== Metformin pretreatment and the proteome of IFN-gamma-stimulated human monocyte-derived macrophages ==

Human monocyte-derived macrophages from several donors were given 1 mM metformin for two hours and then IFN-gamma for 21 hours. They were compared with cells from the same donors that received IFN-gamma alone. Metformin inhibits mitochondrial respiratory complex I and activates AMPK. The study asked whether it dampens IFN-gamma-driven macrophage activation, which is relevant to necrobiotic xanthogranuloma.

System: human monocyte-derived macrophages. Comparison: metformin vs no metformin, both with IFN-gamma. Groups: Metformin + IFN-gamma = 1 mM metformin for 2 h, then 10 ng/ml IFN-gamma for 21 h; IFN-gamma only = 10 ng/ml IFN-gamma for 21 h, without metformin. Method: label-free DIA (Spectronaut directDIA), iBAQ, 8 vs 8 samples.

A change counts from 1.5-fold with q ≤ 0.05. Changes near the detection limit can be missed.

Of 5771 proteins compared, 23 were higher and 35 lower in “Metformin + IFN-gamma” than in “IFN-gamma only”.

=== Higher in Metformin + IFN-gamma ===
{"symbol": "SLC2A1", "fold_change": "10×", "replicates_agreeing": "8/8"}
{"symbol": "PLIN2", "fold_change": "10×", "replicates_agreeing": "8/8"}
{"symbol": "SEMA4B", "fold_change": "5×", "replicates_agreeing": "7/7"}
{"symbol": "ALAS1", "fold_change": "4.6×", "replicates_agreeing": "8/8"}
{"symbol": "IL1B", "fold_change": "3.4×", "replicates_agreeing": "7/7"}
{"symbol": "PFKFB3", "fold_change": "3.2×", "replicates_agreeing": "8/8"}
{"symbol": "SLC2A3", "fold_change": "2.8×", "replicates_agreeing": "8/8"}
{"symbol": "GLUL", "fold_change": "2.7×", "replicates_agreeing": "8/8"}
{"symbol": "HK2", "fold_change": "2.6×", "replicates_agreeing": "8/8"}
{"symbol": "C1QA", "fold_change": "2.1×", "replicates_agreeing": "8/8"}
{"symbol": "IL1RN", "fold_change": "1.9×", "replicates_agreeing": "8/8"}
{"symbol": "PTGS2", "fold_change": "1.9×", "replicates_agreeing": "8/8"}
{"symbol": "PDK1", "fold_change": "1.9×", "replicates_agreeing": "7/8"}
{"symbol": "P4HA1", "fold_change": "1.9×", "replicates_agreeing": "8/8"}
{"symbol": "TXNIP", "fold_change": "1.8×", "replicates_agreeing": "8/8"}
{"symbol": "NDRG1", "fold_change": "1.7×", "replicates_agreeing": "8/8"}
{"symbol": "CKB", "fold_change": "1.7×", "replicates_agreeing": "8/8"}
{"symbol": "SLC2A5", "fold_change": "1.7×", "replicates_agreeing": "8/8"}
{"symbol": "ERO1A", "fold_change": "1.6×", "replicates_agreeing": "8/8"}
{"symbol": "TNS1", "fold_change": "1.6×", "replicates_agreeing": "8/8"}
{"symbol": "CD109", "fold_change": "1.6×", "replicates_agreeing": "8/8"}
{"symbol": "ENG", "fold_change": "1.6×", "replicates_agreeing": "8/8"}
{"symbol": "RSAD2", "fold_change": "1.5×", "replicates_agreeing": "8/8"}

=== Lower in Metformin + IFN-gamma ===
{"gene": "HSD11B1", "fold_change": "4.9×", "replicates_agreeing": "8/8"}
{"gene": "MTA1", "fold_change": "4.6×", "replicates_agreeing": "5/5"}
{"gene": "CHCHD2", "fold_change": "3.3×", "replicates_agreeing": "8/8"}
{"gene": "SYNPO2", "fold_change": "3.2×", "replicates_agreeing": "3/3"}
{"gene": "SLAMF8", "fold_change": "2.7×", "replicates_agreeing": "8/8"}
{"gene": "SLC6A6", "fold_change": "2.6×", "replicates_agreeing": "8/8"}
{"gene": "CYP27B1", "fold_change": "2.5×", "replicates_agreeing": "8/8"}
{"gene": "DLD", "fold_change": "2.4×", "replicates_agreeing": "8/8"}
{"gene": "LAD1", "fold_change": "2.4×", "replicates_agreeing": "7/7"}
{"gene": "SDE2", "fold_change": "2.3×", "replicates_agreeing": "8/8"}
{"gene": "CXCL9", "fold_change": "2.3×", "replicates_agreeing": "8/8"}
{"gene": "MPEG1", "fold_change": "2.1×", "replicates_agreeing": "8/8"}
{"gene": "SCIMP", "fold_change": "2.1×", "replicates_agreeing": "7/7"}
{"gene": "LILRA3", "fold_change": "2×", "replicates_agreeing": "7/7"}
{"gene": "FCHSD2", "fold_change": "2×", "replicates_agreeing": "8/8"}
{"gene": "CYP1B1", "fold_change": "1.9×", "replicates_agreeing": "8/8"}
{"gene": "CALHM6", "fold_change": "1.9×", "replicates_agreeing": "8/8"}
{"gene": "SLC1A3", "fold_change": "1.9×", "replicates_agreeing": "8/8"}
{"gene": "CD209", "fold_change": "1.8×", "replicates_agreeing": "7/7"}
{"gene": "UGCG", "fold_change": "1.8×", "replicates_agreeing": "7/7"}
{"gene": "P2RX7", "fold_change": "1.8×", "replicates_agreeing": "7/7"}
{"gene": "LAMP3", "fold_change": "1.8×", "replicates_agreeing": "8/8"}
{"gene": "PDCD1LG2", "fold_change": "1.7×", "replicates_agreeing": "8/8"}
{"gene": "CYP51A1", "fold_change": "1.7×", "replicates_agreeing": "6/7"}
{"gene": "HLA-DQA1", "fold_change": "1.6×", "replicates_agreeing": "6/6"}
{"gene": "GBP5", "fold_change": "1.6×", "replicates_agreeing": "8/8"}
{"gene": "IDO1", "fold_change": "1.6×", "replicates_agreeing": "8/8"}
{"gene": "EBI3", "fold_change": "1.6×", "replicates_agreeing": "8/8"}
{"gene": "CD40", "fold_change": "1.6×", "replicates_agreeing": "8/8"}
{"gene": "SCARF1", "fold_change": "1.6×", "replicates_agreeing": "8/8"}
{"gene": "BCL2L14", "fold_change": "1.6×", "replicates_agreeing": "7/7"}
{"gene": "SNX10", "fold_change": "1.6×", "replicates_agreeing": "8/8"}
{"gene": "RASSF5", "fold_change": "1.5×", "replicates_agreeing": "8/8"}
{"gene": "EIF1", "fold_change": "1.5×", "replicates_agreeing": "8/8"}
{"gene": "GBP1", "fold_change": "1.5×", "replicates_agreeing": "8/8"}

With metformin, glucose transporters (SLC2A1, SLC2A3), hexokinase-2, PFKFB3 and PDK1 rise, a shift towards glycolysis expected when respiration is inhibited. Several IFN-gamma-inducible proteins fall, including CXCL9, IDO1, GBP1, GBP5 and PD-L2, though RSAD2 goes up. The 1 mM dose is well above typical plasma levels in patients.